== LTF, Uncharacterized protein in Cavia porcellus ==

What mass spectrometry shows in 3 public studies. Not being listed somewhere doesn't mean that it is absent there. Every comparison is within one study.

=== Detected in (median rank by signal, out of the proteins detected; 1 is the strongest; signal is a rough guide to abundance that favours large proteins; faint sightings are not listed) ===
- choroid; #470 of 6700 (1 study)
- sclera; #520 of 6100 (1 study)
- cochlea; #420 of 1300 (1 study)

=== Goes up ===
- aortic constriction plus isoproterenol heart failure vs sham control — left ventricle free wall of guinea pig hearts — 2.7× (n=4)